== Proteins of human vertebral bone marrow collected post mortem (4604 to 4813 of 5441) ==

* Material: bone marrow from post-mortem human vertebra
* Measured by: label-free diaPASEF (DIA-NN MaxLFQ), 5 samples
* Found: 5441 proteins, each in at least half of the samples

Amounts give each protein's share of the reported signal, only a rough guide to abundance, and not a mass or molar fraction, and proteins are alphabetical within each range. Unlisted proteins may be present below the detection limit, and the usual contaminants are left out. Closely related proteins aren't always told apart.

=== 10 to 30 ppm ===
* ABCA1 (Phospholipid-transporting ATPase ABCA1) [O95477]
* ABHD6 (Monoacylglycerol lipase ABHD6) [Q9BV23]
* ACTR10 (Actin-related protein 10) [Q9NZ32]
* ADAM15 (Disintegrin and metalloproteinase domain-containing protein 15) [Q13444]
* ADRM1 (Proteasomal ubiquitin receptor ADRM1) [Q16186]
* AGPAT3 (1-acyl-sn-glycerol-3-phosphate acyltransferase gamma) [Q9NRZ7]
* AMMECR1 (Nuclear protein AMMECR1) [Q9Y4X0]
* ANKLE1 (Ankyrin repeat and LEM domain-containing protein 1) [Q8NAG6]
* ANKLE2 (Ankyrin repeat and LEM domain-containing protein 2) [Q86XL3]
* ANKRD2 (Ankyrin repeat domain-containing protein 2) [Q9GZV1]
* AP5S1 (AP-5 complex subunit sigma-1) [Q9NUS5]
* APOA2 (Apolipoprotein A-II) [P02652]
* APOBEC3A/APOBEC3B (DNA dC->dU-editing enzyme APOBEC-3A) [P31941]
* APOBEC3G (DNA dC->dU-editing enzyme APOBEC-3G) [Q9HC16]
* APOO (MICOS complex subunit MIC26) [Q9BUR5]
* ARHGEF10/ARHGEF10L (Rho guanine nucleotide exchange factor 10) [O15013]
* ARMC10 (Armadillo repeat-containing protein 10) [Q8N2F6]
* ARMCX3 (Armadillo repeat-containing X-linked protein 3) [Q9UH62]
* ASB3 (Ankyrin repeat and SOCS box protein 3) [Q9Y575]
* ATRN (Attractin) [O75882]
* B3GLCT (Beta-1,3-glucosyltransferase) [Q6Y288]
* BCAS3 (BCAS3 microtubule associated cell migration factor) [Q9H6U6]
* BDH2 (Dehydrogenase/reductase SDR family member 6) [Q9BUT1]
* BNIP1 (Vesicle transport protein SEC20) [Q12981]
* BRD1 (Bromodomain-containing protein 1) [O95696]
* BTD (Biotinidase) [P43251]
* C11orf54 (Ester hydrolase C11orf54) [Q9H0W9]
* C1GALT1 (Glycoprotein-N-acetylgalactosamine 3-beta-galactosyltransferase 1) [Q9NS00]
* C6orf89 (Bombesin receptor-activated protein C6orf89) [Q6UWU4]
* CAMK2G (Calcium/calmodulin-dependent protein kinase type II subunit gamma) [Q13555]
* CCDC124 (Coiled-coil domain-containing protein 124) [Q96CT7]
* CCDC126 (Coiled-coil domain-containing protein 126) [Q96EE4]
* CD68 (Macrosialin) [P34810]
* CD82 (CD82 antigen) [P27701]
* CDC27 (Cell division cycle protein 27 homolog) [P30260]
* CDK19 (Cyclin-dependent kinase 19) [Q9BWU1]
* CDS2 (Phosphatidate cytidylyltransferase 2) [O95674]
* CHKB (Choline/ethanolamine kinase) [Q9Y259]
* CHST13 (Carbohydrate sulfotransferase 13) [Q8NET6]
* CIAO2A (Cytosolic iron-sulfur assembly component 2A) [Q9H5X1]
* CLCN3 (H(+)/Cl(-) exchange transporter 3) [P51790]
* CLTB (Clathrin light chain B) [P09497]
* COG3 (Conserved oligomeric Golgi complex subunit 3) [Q96JB2]
* CPEB4 (Cytoplasmic polyadenylation element-binding protein 4) [Q17RY0]
* CPTP (Ceramide-1-phosphate transfer protein) [Q5TA50]
* CRELD2 (Protein disulfide isomerase CRELD2) [Q6UXH1]
* CRTAC1 (Cartilage acidic protein 1) [Q9NQ79]
* CTBP1 (C-terminal-binding protein 1) [Q13363]
* CTDSP1 (Carboxy-terminal domain RNA polymerase II polypeptide A small phosphatase 1) [Q9GZU7]
* CYLD (Ubiquitin carboxyl-terminal hydrolase CYLD) [Q9NQC7]
* CYP51A1 (Lanosterol 14-alpha demethylase) [Q16850]
* DAXX (Death domain-associated protein 6) [Q9UER7]
* DCP2 (m7GpppN-mRNA hydrolase) [Q8IU60]
* DDX11 (ATP-dependent DNA helicase DDX11) [Q96FC9]
* DIP2A (Disco-interacting protein 2 homolog A) [Q14689]
* DPY30 (Protein dpy-30 homolog) [Q9C005]
* DR1 (Protein Dr1) [Q01658]
* DUS1L (tRNA-dihydrouridine(16/17) synthase [NAD(P)(+)]-like) [Q6P1R4]
* EIF4G3 (Eukaryotic translation initiation factor 4 gamma 3) [O43432]
* ELP5 (Elongator complex protein 5) [Q8TE02]
* ELP6 (Elongator complex protein 6) [Q0PNE2]
* F13B (Coagulation factor XIII B chain) [P05160]
* FASTKD1 (FAST kinase domain-containing protein 1, mitochondrial) [Q53R41]
* FBLN2 (Fibulin-2) [P98095]
* FMO3 (Flavin-containing monooxygenase 3) [P31513]
* FRG1 (Protein FRG1) [Q14331]
* GAA (Lysosomal alpha-glucosidase) [P10253]
* GALC (Galactocerebrosidase) [P54803]
* GDI1 (Rab GDP dissociation inhibitor alpha) [P31150]
* GOSR1 (Golgi SNAP receptor complex member 1) [O95249]
* GRB10 (Growth factor receptor-bound protein 10) [Q13322]
* GSTZ1 (Maleylacetoacetate isomerase) [O43708]
* GTPBP2 (GTP-binding protein 2) [Q9BX10]
* GTPBP3 (5-taurinomethyluridine-[tRNA] synthase subunit GTPB3, mitochondrial) [Q969Y2]
* GUF1 (Translation factor GUF1, mitochondrial) [Q8N442]
* HDAC2 (Histone deacetylase 2) [Q92769]
* HMBOX1 (Homeobox-containing protein 1) [Q6NT76]
* HMCES (Abasic site processing protein HMCES) [Q96FZ2]
* HPS6 (BLOC-2 complex member HPS6) [Q86YV9]
* HSPA4L (Heat shock 70 kDa protein 4L) [O95757]
* IGFBP7 (Insulin-like growth factor-binding protein 7) [Q16270]
* IGHV2-26 (Immunoglobulin heavy variable 2-26) [A0A0B4J1V2]
* IKBKG (NF-kappa-B essential modulator) [Q9Y6K9]
* INPPL1 (Phosphatidylinositol 3,4,5-trisphosphate 5-phosphatase 2) [O15357]
* IPO13 (Importin-13) [O94829]
* KANK2 (KN motif and ankyrin repeat domain-containing protein 2) [Q63ZY3]
* KAT2B (Histone acetyltransferase KAT2B) [Q92831]
* KCTD18 (BTB/POZ domain-containing protein KCTD18) [Q6PI47]
* KIF13B (Kinesin-like protein KIF13B) [Q9NQT8]
* KIF23 (Kinesin-like protein KIF23) [Q02241]
* LARP7 (La-related protein 7) [Q4G0J3]
* LDHAL6B (L-lactate dehydrogenase A-like 6B) [Q9BYZ2]
* LILRA3 (Leukocyte immunoglobulin-like receptor subfamily A member 3) [Q8N6C8]
* LIMK1 (LIM domain kinase 1) [P53667]
* MACROD1 (ADP-ribose glycohydrolase MACROD1) [Q9BQ69]
* MAIP1 (m-AAA protease-interacting protein 1, mitochondrial) [Q8WWC4]
* MAK16 (Protein MAK16 homolog) [Q9BXY0]
* METAP2 (Methionine aminopeptidase 2) [P50579]
* METTL16 (RNA N(6)-adenosine-methyltransferase METTL16) [Q86W50]
* METTL17 (Ribosome assembly protein METTL17, mitochondrial) [Q9H7H0]
* METTL9 (Protein-L-histidine N-pros-methyltransferase) [Q9H1A3]
* MFF (Mitochondrial fission factor) [Q9GZY8]
* MICALL2 (MICAL-like protein 2) [Q8IY33]
* MMUT (Methylmalonyl-CoA mutase, mitochondrial) [P22033]
* MRPS26 (Small ribosomal subunit protein mS26) [Q9BYN8]
* MTDH (Protein LYRIC) [Q86UE4]
* MTHFD2 (Bifunctional methylenetetrahydrofolate dehydrogenase/cyclohydrolase, mitochondrial) [P13995]
* MUL1 (Mitochondrial ubiquitin ligase activator of NFKB 1) [Q969V5]
* NCK1 (SH2/SH3 adapter protein NCK1) [P16333]
* NCOA2 (Nuclear receptor coactivator 2) [Q15596]
* NCOA5 (Nuclear receptor coactivator 5) [Q9HCD5]
* NDUFA5 (NADH dehydrogenase [ubiquinone] 1 alpha subcomplex subunit 5) [Q16718]
* NFU1 (NFU1 iron-sulfur cluster scaffold homolog, mitochondrial) [Q9UMS0]
* NGLY1 (Peptide-N(4)-(N-acetyl-beta-glucosaminyl)asparagine amidase) [Q96IV0]
* NOP14 (Nucleolar protein 14) [P78316]
* NSUN6 (tRNA (cytosine(72)-C(5))-methyltransferase NSUN6) [Q8TEA1]
* NT5DC1 (5'-nucleotidase domain-containing protein 1) [Q5TFE4]
* NUCKS1 (Nuclear ubiquitous casein and cyclin-dependent kinase substrate 1) [Q9H1E3]
* NUP188 (Nucleoporin NUP188) [Q5SRE5]
* NVL (Nuclear valosin-containing protein-like) [O15381]
* OGFOD2 (2-oxoglutarate and iron-dependent oxygenase domain-containing protein 2) [Q6N063]
* OR4D6 (Olfactory receptor 4D6) [Q8NGJ1]
* OSBP2 (Oxysterol-binding protein 2) [Q969R2]
* OSBPL11 (Oxysterol-binding protein-related protein 11) [Q9BXB4]
* OSBPL3 (Oxysterol-binding protein-related protein 3) [Q9H4L5]
* OSCAR (Osteoclast-associated immunoglobulin-like receptor) [Q8IYS5]
* PAF1 (RNA polymerase II-associated factor 1 homolog) [Q8N7H5]
* PALLD (Palladin) [Q8WX93]
* PARP16 (Protein mono-ADP-ribosyltransferase PARP16) [Q8N5Y8]
* PAXIP1 (PAX-interacting protein 1) [Q6ZW49]
* PDCL (Phosducin-like protein) [Q13371]
* PHF14 (PHD finger protein 14) [O94880]
* PIGO (GPI ethanolamine phosphate transferase 3, catalytic subunit) [Q8TEQ8]
* PLD4 (5'-3' exonuclease PLD4) [Q96BZ4]
* PLXNB2 (Plexin-B2) [O15031]
* PLXNC1 (Plexin-C1) [O60486]
* POLR1F (DNA-directed RNA polymerase I subunit RPA43) [Q3B726]
* POLRMT (DNA-directed RNA polymerase, mitochondrial) [O00411]
* POMP (Proteasome maturation protein) [Q9Y244]
* PON2 (Serum paraoxonase/arylesterase 2) [Q15165]
* POU2F2/POU2F1/POU2F3 (POU domain, class 2, transcription factor 2) [P09086]
* PPIC (Peptidyl-prolyl cis-trans isomerase C) [P45877]
* PPIE (Peptidyl-prolyl cis-trans isomerase E) [Q9UNP9]
* PPP2CA (Serine/threonine-protein phosphatase 2A catalytic subunit alpha isoform) [P67775]
* PPP2R5A (Serine/threonine-protein phosphatase 2A 56 kDa regulatory subunit alpha isoform) [Q15172]
* PSME4 (Proteasome activator complex subunit 4) [Q14997]
* PTGES2 (Prostaglandin E synthase 2) [Q9H7Z7]
* PTRH1 (Peptidyl-tRNA hydrolase) [Q86Y79]
* QSOX2 (Sulfhydryl oxidase 2) [Q6ZRP7]
* RAB1B (Ras-related protein Rab-1B) [Q9H0U4]
* RAB33A/RAB33B (Ras-related protein Rab-33A) [Q14088]
* RAB38/RAB32 (Ras-related protein Rab-38) [P57729]
* RASGRP4 (RAS guanyl-releasing protein 4) [Q8TDF6]
* RBL1 (Retinoblastoma-like protein 1) [P28749]
* RBM19 (Probable RNA-binding protein 19) [Q9Y4C8]
* RBPJ (Recombining binding protein suppressor of hairless) [Q06330]
* RMDN2 (Regulator of microtubule dynamics protein 2) [Q96LZ7]
* RNF113A (E3 ubiquitin-protein ligase RNF113A) [O15541]
* RNF149 (E3 ubiquitin-protein ligase RNF149) [Q8NC42]
* RPS28 (Small ribosomal subunit protein eS28) [P62857]
* RRP15 (RRP15-like protein) [Q9Y3B9]
* SARNP (SAP domain-containing ribonucleoprotein) [P82979]
* SDC2 (Syndecan-2) [P34741]
* SELENOO (Protein adenylyltransferase SelO, mitochondrial) [Q9BVL4]
* SETMAR (Histone-lysine N-methyltransferase SETMAR) [Q53H47]
* SGK3 (Serine/threonine-protein kinase Sgk3) [Q96BR1]
* SH3BP5L (SH3 domain-binding protein 5-like) [Q7L8J4]
* SIX6 (Homeobox protein SIX6) [O95475]
* SLBP (Histone RNA hairpin-binding protein) [Q14493]
* SLC12A9 (Solute carrier family 12 member 9) [Q9BXP2]
* SLC27A4 (Long-chain fatty acid transport protein 4) [Q6P1M0]
* SLC30A9 (Proton-coupled zinc antiporter SLC30A9, mitochondrial) [Q6PML9]
* SMARCD1 (SWI/SNF-related matrix-associated actin-dependent regulator of chromatin subfamily D member 1) [Q96GM5]
* SNCA (Alpha-synuclein) [P37840]
* SNX29 (Sorting nexin-29) [Q8TEQ0]
* SORBS1 (Sorbin and SH3 domain-containing protein 1) [Q9BX66]
* SORBS2 (Sorbin and SH3 domain-containing protein 2) [O94875]
* SPPL2A (Signal peptide peptidase-like 2A) [Q8TCT8]
* SPPL2B (Signal peptide peptidase-like 2B) [Q8TCT7]
* SPTLC2 (Serine palmitoyltransferase 2) [O15270]
* SRFBP1 (Serum response factor-binding protein 1) [Q8NEF9]
* SRGAP2 (SLIT-ROBO Rho GTPase-activating protein 2) [O75044]
* SRSF10 (Serine/arginine-rich splicing factor 10) [O75494]
* ST13 (Hsc70-interacting protein) [P50502]
* SUMO3 (Small ubiquitin-related modifier 3) [P55854]
* SYVN1 (E3 ubiquitin-protein ligase synoviolin) [Q86TM6]
* SZT2 (KICSTOR complex protein SZT2) [Q5T011]
* TANGO6 (Transport and Golgi organization protein 6 homolog) [Q9C0B7]
* TBK1 (Serine/threonine-protein kinase TBK1) [Q9UHD2]
* TFR2 (Transferrin receptor protein 2) [Q9UP52]
* THOC5 (THO complex subunit 5) [Q13769]
* TLE5 (TLE family member 5) [Q08117]
* TRANK1 (TPR and ankyrin repeat-containing protein 1) [O15050]
* TRIR (Telomerase RNA component interacting RNase) [Q9BQ61]
* TYK2 (Non-receptor tyrosine-protein kinase TYK2) [P29597]
* UACA (Uveal autoantigen with coiled-coil domains and ankyrin repeats) [Q9BZF9]
* UBE2H (Ubiquitin-conjugating enzyme E2 H) [P62256]
* UBE2Z (Ubiquitin-conjugating enzyme E2 Z) [Q9H832]
* UQCC1 (Ubiquinol-cytochrome c reductase complex assembly factor 1) [Q9NVA1]
* UXT (Protein UXT) [Q9UBK9]
* VNN2 (Pantetheine hydrolase VNN2) [O95498]
* VPS28 (Vacuolar protein sorting-associated protein 28 homolog) [Q9UK41]
* WDR17 (WD repeat-containing protein 17) [Q8IZU2]
* XIAP (E3 ubiquitin-protein ligase XIAP) [P98170]
* YBX3 (Y-box-binding protein 3) [P16989]
* YTHDF1 (YTH domain-containing family protein 1) [Q9BYJ9]
* ZFYVE1 (Zinc finger FYVE domain-containing protein 1) [Q9HBF4]
* ZMYM3 (Zinc finger MYM-type protein 3) [Q14202]
* ZNF787 (Zinc finger protein 787) [Q6DD87]
* ZRANB2 (Zinc finger Ran-binding domain-containing protein 2) [O95218]